Arabidopsis thaliana At1g57720 (Probable elongation factor 1-gamma 2) [Q9FVT2]

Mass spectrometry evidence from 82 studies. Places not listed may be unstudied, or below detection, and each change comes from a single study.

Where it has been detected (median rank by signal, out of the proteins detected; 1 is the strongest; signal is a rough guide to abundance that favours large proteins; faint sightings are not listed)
* leaf epidermis (Arabidopsis thaliana with Fusarium graminearum); #120 of 3600 (1 study)
* leaf epidermis; #120 of 3700 (1 study)
* cultured cells; #120 of 3500 (3 studies, 120 to 130)
* dry seed; #110 of 2800 (1 study)
* whole plant; #150 of 4600 (5 studies, 57 to 1100)
* seedling; #150 of 3800 (20 studies, middle half 110 to 220)
* embryo; #110 of 1900 (1 study)
* mature pollen; #150 of 3700 (1 study)
* seed; #120 of 1400 (3 studies, 110 to 270)
* cell suspension culture; #250 of 4800 (1 study)
* seedling (Arabidopsis thaliana with Actinacidiphila cocklensis); #170 of 2400 (1 study)
* seedling (Arabidopsis thaliana with Actinacidiphila bryophytorum); #180 of 2400 (1 study)
* root; #300 of 4800 (7 studies, 79 to 790)
* shoot; #290 of 4400 (5 studies, 98 to 500)
* rosette; #230 of 2500 (5 studies, 130 to 460)
* leaf; #280 of 2100 (17 studies, middle half 180 to 300)

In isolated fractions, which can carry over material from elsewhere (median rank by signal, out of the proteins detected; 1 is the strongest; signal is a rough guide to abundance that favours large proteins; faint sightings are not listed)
* cell suspension culture, soluble fraction; #33 of 6000 (1 study)
* cotyledon, soluble fraction; #69 of 1800 (1 study)
* leaf, ammonium sulfate fraction; #62 of 1300 (1 study)
* chloroplasts; #120 of 3700 (1 study)
* inflorescence, nuclei-enriched extract; #120 of 3200 (1 study)
* leaf, cell wall; #160 of 2300 (1 study)
* leaf, Golgi apparatus; #110 of 730 (1 study)
* leaf, thylakoid membranes; #180 of 2000 (1 study)
* leaf, apoplastic fluid; #160 of 1300 (1 study)
* hypocotyl, cytosol; #230 of 1700 (1 study)
* leaf, membranes; #290 of 2000 (2 studies, 270 to 310)
* seed, polysomes; #470 of 5300 (1 study)
* leaf apoplast, apoplastic fluid (Arabidopsis thaliana with Albugo candida); #330 of 2000 (1 study)
* leaf apoplast, apoplastic fluid (Arabidopsis thaliana with Albugo laibachii); #330 of 2000 (1 study)
* hypocotyl, membranes; #240 of 910 (1 study)
* leaf apoplast, apoplastic fluid; #390 of 1800 (1 study)
* leaf nuclei, nuclear extract; #370 of 1600 (1 study)
* root, plasma membrane; #680 of 4800 (1 study)
* seed, monosomes; #910 of 6300 (1 study)
* shoot, thylakoids; #590 of 2600 (1 study)

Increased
* cold acclimation vs non-acclimated, in apoplastic cell wall-associated proteins extracted with CaCl2 from rosettes of Arabidopsis thaliana accession Col-0: 4.2× (n=4)
* Cvi-0 vs Col-0, imbibed seeds, polysomal fraction, in seeds of Arabidopsis thaliana accession Cvi-0 vs seeds of Arabidopsis thaliana accession Col-0: 2.4× (n=3)

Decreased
* carbon starvation vs control with carbon, in Arabidopsis thaliana Col-0 plants: 9.3× (n=4)
* carbon starvation vs control with carbon, in atg5 knockout, in Arabidopsis thaliana plants: 1.8× (n=4)
* carbon starvation vs control with carbon, in atg8 nine-gene mutant, in Arabidopsis thaliana plants: 6.6× (n=4)

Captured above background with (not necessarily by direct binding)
* pri-miR159a stem-loop RNA pull-down vs empty beads, in streptavidin bead pull-downs of nucleoplasmic extracts from aerial parts of 14-day-old Arabidopsis thaliana Col-0 plants: 4.3× (n=4)
* AtMC3-GFP pull-down vs wild-type (no GFP) pull-down, both well-watered, in anti-GFP pull-downs from 3-week-old Arabidopsis thaliana plants: 7× (n=4)

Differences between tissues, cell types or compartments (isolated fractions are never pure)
* purified trichomes vs trichome-depleted leaf, in Arabidopsis thaliana: 8.3× lower (n=4)